## Bos taurus Deoxyhypusine hydroxylase (DOHH)

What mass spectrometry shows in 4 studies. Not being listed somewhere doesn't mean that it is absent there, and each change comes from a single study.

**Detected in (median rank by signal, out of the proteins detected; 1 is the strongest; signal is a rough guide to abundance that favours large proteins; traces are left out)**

granulosa cells	no. 1000 of 4100 (1 study)
submandibular gland	no. 1700 of 3100 (1 study)
testis	no. 2400 of 4400 (1 study)
kidney	no. 3600 of 5200 (1 study)